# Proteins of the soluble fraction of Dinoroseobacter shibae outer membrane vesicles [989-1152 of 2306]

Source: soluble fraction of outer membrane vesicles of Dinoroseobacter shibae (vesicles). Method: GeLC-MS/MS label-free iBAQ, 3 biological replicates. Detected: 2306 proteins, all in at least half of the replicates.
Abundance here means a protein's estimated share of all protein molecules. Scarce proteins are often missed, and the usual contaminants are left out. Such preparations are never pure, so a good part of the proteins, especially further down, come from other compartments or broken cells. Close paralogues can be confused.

Dshi_3973 (lytic transglycosylase catalytic[Dinoroseobacter shibae DFL-12 DSM 16493]) — 55 ppm
Dshi_3870 (peptidase S1 and S6 chymotrypsin/Hap[Dinoroseobacter shibae DFL-12 DSM 16493]) — 54 ppm
Dshi_4141 (methyltransferase[Dinoroseobacter shibae DFL-12 DSM 16493]) — 54 ppm
Dshi_0685 (ApbE family lipoprotein[Dinoroseobacter shibae DFL-12 DSM 16493]) — 54 ppm
Dshi_3102 (Uncharacterized protein) — 54 ppm
Dshi_1198 (beta-lactamase[Dinoroseobacter shibae DFL-12 DSM 16493]) — 53 ppm
Dshi_0681 (phosphoribosylaminoimidazole carboxylase[Dinoroseobacter shibae DFL-12 DSM 16493]) — 53 ppm
Dshi_4226 (Rhodanese domain-containing protein) — 53 ppm
Dshi_1789 (pyridoxamine 5-phosphate oxidase[Dinoroseobacter shibae DFL-12 DSM 16493]) — 53 ppm
Dshi_4104 (replication protein A[Dinoroseobacter shibae DFL-12 DSM 16493]) — 53 ppm
Dshi_2076 (FAD-linked oxidase[Dinoroseobacter shibae DFL-12 DSM 16493]) — 53 ppm
Dshi_2726 (Uncharacterized protein) — 53 ppm
Dshi_3219 (CRISPR-associated protein[Dinoroseobacter shibae DFL-12 DSM 16493]) — 53 ppm
Dshi_2760 (putative phosphoglycolate phosphatase[Dinoroseobacter shibae DFL-12 DSM 16493]) — 52 ppm
Dshi_3911 (protease Do[Dinoroseobacter shibae DFL-12 DSM 16493]) — 52 ppm
Dshi_2797 (carbohydrate kinase[Dinoroseobacter shibae DFL-12 DSM 16493]) — 52 ppm
Dshi_0884 (oligopeptide/dipeptide ABC transporter[Dinoroseobacter shibae DFL-12 DSM 16493]) — 52 ppm
Dshi_1785 (vitamin B12-dependent ribonucleotide reductase[Dinoroseobacter shibae DFL-12 DSM 16493]) — 52 ppm
Dshi_3267 (flagellar biosynthesis protein FliP[Dinoroseobacter shibae DFL-12 DSM 16493]) — 52 ppm
Dshi_0541 (oxygen-independent coproporphyrinogen III[Dinoroseobacter shibae DFL-12 DSM 16493]) — 52 ppm
Dshi_0661 (cytochrome c oxidase[Dinoroseobacter shibae DFL-12 DSM 16493]) — 52 ppm
Dshi_0678 (glycosyl transferase family 14[Dinoroseobacter shibae DFL-12 DSM 16493]) — 51 ppm
Dshi_2839 (Scaffold protein Nfu/NifU N-terminal domain-containing protein) — 51 ppm
Dshi_3595 (ErfK/YbiS/YcfS/YnhG family protein[Dinoroseobacter shibae DFL-12 DSM 16493]) — 51 ppm
Dshi_2682 (aminomethyltransferase, glycine cleavage system[Dinoroseobacter shibae DFL-12 DSM 16493]) — 51 ppm
Dshi_0713 (poly(3-hydroxybutyrate) depolymerase-like[Dinoroseobacter shibae DFL-12 DSM 16493]) — 51 ppm
Dshi_1685 (Radical SAM core domain-containing protein) — 51 ppm
Dshi_0254 (ribonuclease T2[Dinoroseobacter shibae DFL-12 DSM 16493]) — 51 ppm
folD (Bifunctional protein FolD) — 51 ppm
Dshi_2373 (replicative DNA helicase[Dinoroseobacter shibae DFL-12 DSM 16493]) — 50 ppm
Dshi_1028 (Lipopolysaccharide assembly protein A domain-containing protein) — 50 ppm
Dshi_0844 (thioesterase superfamily protein[Dinoroseobacter shibae DFL-12 DSM 16493]) — 50 ppm
Dshi_3372 (rhodanese-related sulfurtransferase[Dinoroseobacter shibae DFL-12 DSM 16493]) — 50 ppm
Dshi_3433 (putative PAS/PAC sensor protein[Dinoroseobacter shibae DFL-12 DSM 16493]) — 49 ppm
Dshi_3384 (transmembrane exosortase[Dinoroseobacter shibae DFL-12 DSM 16493]) — 49 ppm
Dshi_0649 (Nucleoid-associated protein Dshi_0649) — 49 ppm
Dshi_3628 (Secreted protein) — 49 ppm
Dshi_1021 (tRNA (guanine-N(7)-)-methyltransferase[Dinoroseobacter shibae DFL-12 DSM 16493]) — 49 ppm
Dshi_0852 (lipid A ABC exporter family[Dinoroseobacter shibae DFL-12 DSM 16493]) — 49 ppm
Dshi_1563 (delta-aminolevulinic acid dehydratase[Dinoroseobacter shibae DFL-12 DSM 16493]) — 49 ppm
Dshi_1737 (Uncharacterized protein) — 49 ppm
Dshi_1663 (periplasmic binding protein-like II[Dinoroseobacter shibae DFL-12 DSM 16493]) — 49 ppm
Dshi_1964 (FkbH like protein) — 49 ppm
Dshi_1537 (phosphate transport system protein[Dinoroseobacter shibae DFL-12 DSM 16493]) — 48 ppm
Dshi_0161 (possible cobalt transporter, subunit CbtA[Dinoroseobacter shibae DFL-12 DSM 16493]) — 48 ppm
Dshi_3092 (DUF304 domain-containing protein) — 48 ppm
Dshi_3784 (cytochrome c[Dinoroseobacter shibae DFL-12 DSM 16493]) — 48 ppm
Dshi_2417 (cell division protein[Dinoroseobacter shibae DFL-12 DSM 16493]) — 48 ppm
murD (UDP-N-acetylmuramoylalanine--D-glutamate ligase) — 48 ppm
Dshi_3049 (NAD-dependent epimerase/dehydratase[Dinoroseobacter shibae DFL-12 DSM 16493]) — 48 ppm
Dshi_2357 (acyl-CoA dehydrogenase[Dinoroseobacter shibae DFL-12 DSM 16493]) — 48 ppm
Dshi_2399 (putative dihydroneopterin aldolase[Dinoroseobacter shibae DFL-12 DSM 16493]) — 48 ppm
Dshi_0620 (3-oxoacyl-[acyl-carrier-protein] reductase[Dinoroseobacter shibae DFL-12 DSM 16493]) — 48 ppm
Dshi_3532 (regulatory protein PpaA[Dinoroseobacter shibae DFL-12 DSM 16493]) — 48 ppm
Dshi_3393 (3-isopropylmalate dehydrogenase[Dinoroseobacter shibae DFL-12 DSM 16493]) — 48 ppm
Dshi_1005 (putative ribonuclease BN[Dinoroseobacter shibae DFL-12 DSM 16493]) — 47 ppm
Dshi_1888 (phosphoribosylglycinamide formyltransferase[Dinoroseobacter shibae DFL-12 DSM 16493]) — 47 ppm
Dshi_1892 (Uncharacterized protein) — 47 ppm
Dshi_2571 (RNA methyltransferase[Dinoroseobacter shibae DFL-12 DSM 16493]) — 47 ppm
Dshi_1742 (glyceraldehyde-3-phosphate dehydrogenase 1[Dinoroseobacter shibae DFL-12 DSM 16493]) — 47 ppm
Dshi_3248 (flagellar basal-body rod protein FlgC[Dinoroseobacter shibae DFL-12 DSM 16493]) — 47 ppm
Dshi_3299 (DNA-binding response regulator PetR[Dinoroseobacter shibae DFL-12 DSM 16493]) — 47 ppm
Dshi_3076 (transcription elongation factor GreA[Dinoroseobacter shibae DFL-12 DSM 16493]) — 47 ppm
Dshi_1645 (rRNA (cytosine-C(5)-)-methyltransferase[Dinoroseobacter shibae DFL-12 DSM 16493]) — 47 ppm
Dshi_2635 (Pentapeptide repeat protein) — 47 ppm
Dshi_1227 (malate synthase G[Dinoroseobacter shibae DFL-12 DSM 16493]) — 47 ppm
Dshi_0411 (Uncharacterized protein) — 47 ppm
Dshi_0212 (two component transcriptional regulator[Dinoroseobacter shibae DFL-12 DSM 16493]) — 46 ppm
Dshi_1386 (Uncharacterized protein) — 46 ppm
Dshi_0175 (precorrin-3B C17-methyltransferase[Dinoroseobacter shibae DFL-12 DSM 16493]) — 46 ppm
Dshi_3271 (Iron-sulfur cluster carrier protein) — 46 ppm
Dshi_3304 (DUF4198 domain-containing protein) — 46 ppm
Dshi_3783 (cytochrome c-like protein[Dinoroseobacter shibae DFL-12 DSM 16493]) — 46 ppm
Dshi_2774 (putative inositol-1-monophosphatase[Dinoroseobacter shibae DFL-12 DSM 16493]) — 46 ppm
Dshi_2250 (6,7-dimethyl-8-ribityllumazine synthase[Dinoroseobacter shibae DFL-12 DSM 16493]) — 46 ppm
Dshi_0174 (precorrin-2 C20-methyltransferase[Dinoroseobacter shibae DFL-12 DSM 16493]) — 45 ppm
Dshi_0020 (putative transcriptional regulator[Dinoroseobacter shibae DFL-12 DSM 16493]) — 45 ppm
Dshi_1546 (DUF502 domain-containing protein) — 45 ppm
Dshi_1222 (short-chain dehydrogenase/reductase SDR[Dinoroseobacter shibae DFL-12 DSM 16493]) — 45 ppm
Dshi_2260 (Uncharacterized protein) — 45 ppm
Dshi_2882 (succinyl-CoA ligase) — 45 ppm
Dshi_4114 (dTDP-4-dehydrorhamnose 3,5-epimerase[Dinoroseobacter shibae DFL-12 DSM 16493]) — 45 ppm
Dshi_2109 (D-serine dehydratase-like domain-containing protein) — 45 ppm
Dshi_1579 (CinA-like protein[Dinoroseobacter shibae DFL-12 DSM 16493]) — 44 ppm
Dshi_3541 (putative photosynthetic complex assembly[Dinoroseobacter shibae DFL-12 DSM 16493]) — 44 ppm
Dshi_3291 (NAD-dependent epimerase/dehydratase domain-containing protein) — 44 ppm
Dshi_1676 (HAD-like hydrolase[Dinoroseobacter shibae DFL-12 DSM 16493]) — 44 ppm
Dshi_4054 (cytochrome c biogenesis protein CcmI[Dinoroseobacter shibae DFL-12 DSM 16493]) — 44 ppm
nuoD (NADH-quinone oxidoreductase subunit D) — 44 ppm
Dshi_0890 (ornithine cyclodeaminase[Dinoroseobacter shibae DFL-12 DSM 16493]) — 44 ppm
Dshi_3244 (putative transglutaminase-like superfamily[Dinoroseobacter shibae DFL-12 DSM 16493]) — 44 ppm
Dshi_2039 (malate/L-lactate dehydrogenase family protein[Dinoroseobacter shibae DFL-12 DSM 16493]) — 44 ppm
Dshi_1420 (Uncharacterized protein) — 44 ppm
Dshi_1603 (putative thioesterase superfamily protein[Dinoroseobacter shibae DFL-12 DSM 16493]) — 44 ppm
Dshi_3105 (CDP-diacylglycerol--glycerol-3-phosphate[Dinoroseobacter shibae DFL-12 DSM 16493]) — 44 ppm
Dshi_3562 (protein of unknown function DUF448[Dinoroseobacter shibae DFL-12 DSM 16493]) — 43 ppm
Dshi_3045 (putative glycosyl transferase[Dinoroseobacter shibae DFL-12 DSM 16493]) — 43 ppm
Dshi_1937 (YcjX-like family protein[Dinoroseobacter shibae DFL-12 DSM 16493]) — 43 ppm
Dshi_3247 (flagellar basal-body rod protein FlgB[Dinoroseobacter shibae DFL-12 DSM 16493]) — 43 ppm
Dshi_0211 (integral membrane sensor signal transduction[Dinoroseobacter shibae DFL-12 DSM 16493]) — 43 ppm
Dshi_0266 (50S ribosomal protein L7/L12[Dinoroseobacter shibae DFL-12 DSM 16493]) — 43 ppm
Dshi_1518 (Inner-membrane translocator) — 43 ppm, detected in 2 of 3
rppH (RNA pyrophosphohydrolase) — 43 ppm
Dshi_3609 (heavy metal translocating P-type ATPase[Dinoroseobacter shibae DFL-12 DSM 16493]) — 42 ppm
Dshi_2090 (putative serine--glyoxylate aminotransferase[Dinoroseobacter shibae DFL-12 DSM 16493]) — 42 ppm
Dshi_1058 (acyl-CoA dehydrogenase domain protein[Dinoroseobacter shibae DFL-12 DSM 16493]) — 42 ppm
Dshi_0863 (transcriptional regulator[Dinoroseobacter shibae DFL-12 DSM 16493]) — 42 ppm
Dshi_4117 (dTDP-4-dehydrorhamnose reductase[Dinoroseobacter shibae DFL-12 DSM 16493]) — 42 ppm
Dshi_2380 (ABC transporter[Dinoroseobacter shibae DFL-12 DSM 16493]) — 42 ppm
Dshi_3504 (magnesium-chelatase 30 kDa subunit[Dinoroseobacter shibae DFL-12 DSM 16493]) — 42 ppm
Dshi_2278 (dimethyl sulfoxide reductase precursor[Dinoroseobacter shibae DFL-12 DSM 16493]) — 42 ppm
Dshi_0873 (PEP-CTERM protein-sorting domain-containing protein) — 41 ppm
Dshi_0896 (Uncharacterized protein) — 41 ppm
Dshi_0247 (COQ9 C-terminal domain-containing protein) — 41 ppm
Dshi_0305 (preprotein translocase, SecY subunit[Dinoroseobacter shibae DFL-12 DSM 16493]) — 41 ppm
Dshi_1779 (acetolactate synthase isozyme 3 large subunit[Dinoroseobacter shibae DFL-12 DSM 16493]) — 41 ppm
Dshi_0342 (tRNA (guanine-N1)-methyltransferase[Dinoroseobacter shibae DFL-12 DSM 16493]) — 41 ppm
Dshi_1520 (high-affinity branched-chain amino acid[Dinoroseobacter shibae DFL-12 DSM 16493]) — 41 ppm
Dshi_0539 (oxidoreductase[Dinoroseobacter shibae DFL-12 DSM 16493]) — 41 ppm
Dshi_1341 (ABC transporter related[Dinoroseobacter shibae DFL-12 DSM 16493]) — 41 ppm
Dshi_1894 (putative response regulator receiver protein[Dinoroseobacter shibae DFL-12 DSM 16493]) — 41 ppm
Dshi_2641 (thymidine kinase[Dinoroseobacter shibae DFL-12 DSM 16493]) — 41 ppm
Dshi_1077 (phosphoribosylformylglycinamidine synthase[Dinoroseobacter shibae DFL-12 DSM 16493]) — 41 ppm, detected in 2 of 3
Dshi_2389 (putative transcriptional regulator[Dinoroseobacter shibae DFL-12 DSM 16493]) — 40 ppm
Dshi_2060 (aconitate hydratase 2[Dinoroseobacter shibae DFL-12 DSM 16493]) — 40 ppm
Dshi_3189 (transcriptional regulator[Dinoroseobacter shibae DFL-12 DSM 16493]) — 40 ppm
Dshi_2208 (putative D-alanyl-D-alanine[Dinoroseobacter shibae DFL-12 DSM 16493]) — 40 ppm
Dshi_3866 (glycosyl transferase group 1 domain protein[Dinoroseobacter shibae DFL-12 DSM 16493]) — 40 ppm
Dshi_2442 (NADP-dependent fatty aldehyde dehydrogenase[Dinoroseobacter shibae DFL-12 DSM 16493]) — 40 ppm
Dshi_3469 (putative branched-chain amino acid[Dinoroseobacter shibae DFL-12 DSM 16493]) — 40 ppm
Dshi_0465 (two component transcriptional regulator[Dinoroseobacter shibae DFL-12 DSM 16493]) — 40 ppm
Dshi_2755 (flavin reductase domain protein[Dinoroseobacter shibae DFL-12 DSM 16493]) — 40 ppm
Dshi_1986 (monomeric isocitrate dehydrogenase[Dinoroseobacter shibae DFL-12 DSM 16493]) — 40 ppm
Dshi_1148 (GCN5-related N-acetyltransferase[Dinoroseobacter shibae DFL-12 DSM 16493]) — 40 ppm
Dshi_1399 (acetate--CoA ligase[Dinoroseobacter shibae DFL-12 DSM 16493]) — 40 ppm
Dshi_1648 (maltose/maltodextrin import ATP-binding protein[Dinoroseobacter shibae DFL-12 DSM 16493]) — 40 ppm
Dshi_0978 (DUF2948 family protein) — 39 ppm
Dshi_1208 (Transglycosylase SLT domain-containing protein) — 39 ppm
Dshi_3017 (aldehyde dehydrogenase[Dinoroseobacter shibae DFL-12 DSM 16493]) — 39 ppm
Dshi_0790 (Type IV pilus biogenesis) — 39 ppm
Dshi_2062 (phosphoenolpyruvate-protein phosphotransferase[Dinoroseobacter shibae DFL-12 DSM 16493]) — 39 ppm
Dshi_2243 (Palmitoyl-protein thioesterase ABHD10, mitochondrial) — 39 ppm
Dshi_2727 (exodeoxyribonuclease 7 large subunit[Dinoroseobacter shibae DFL-12 DSM 16493]) — 39 ppm
queA (S-adenosylmethionine:tRNA ribosyltransferase-isomerase) — 39 ppm
Dshi_0748 (ABC transporter related[Dinoroseobacter shibae DFL-12 DSM 16493]) — 39 ppm
Dshi_0877 (4-phytase[Dinoroseobacter shibae DFL-12 DSM 16493]) — 39 ppm
Dshi_3470 (peptidase M48 Ste24p[Dinoroseobacter shibae DFL-12 DSM 16493]) — 39 ppm
Dshi_2933 (ATP synhtase epsilon chain[Dinoroseobacter shibae DFL-12 DSM 16493]) — 39 ppm
Dshi_0916 (efflux transporter[Dinoroseobacter shibae DFL-12 DSM 16493]) — 39 ppm
Dshi_2143 (pirin like protein[Dinoroseobacter shibae DFL-12 DSM 16493]) — 39 ppm
Dshi_1966 (dihydrolipoyl dehydrogenase[Dinoroseobacter shibae DFL-12 DSM 16493]) — 38 ppm
Dshi_4138 (Uncharacterized protein) — 38 ppm
Dshi_1511 (carboxypeptidase Taq[Dinoroseobacter shibae DFL-12 DSM 16493]) — 38 ppm
Dshi_2413 (DNA repair protein[Dinoroseobacter shibae DFL-12 DSM 16493]) — 38 ppm
Dshi_2404 (glycyl-tRNA synthetase alpha chain[Dinoroseobacter shibae DFL-12 DSM 16493]) — 38 ppm
Dshi_3464 (heat-inducible transcription repressor HrcA[Dinoroseobacter shibae DFL-12 DSM 16493]) — 38 ppm
Dshi_2229 (putative transcriptional regulator[Dinoroseobacter shibae DFL-12 DSM 16493]) — 38 ppm
Dshi_0112 (AFG1-family ATPase[Dinoroseobacter shibae DFL-12 DSM 16493]) — 38 ppm
ligA (DNA ligase) — 38 ppm
Dshi_1074 (homocysteine S-methyltransferase[Dinoroseobacter shibae DFL-12 DSM 16493]) — 38 ppm
ddl (D-alanine--D-alanine ligase) — 38 ppm
Dshi_1592 (ATPase) — 38 ppm
Dshi_1936 (TIGR01620 family protein) — 37 ppm
Dshi_3282 (putative formate dehydrogenase accessory protein[Dinoroseobacter shibae DFL-12 DSM 16493]) — 37 ppm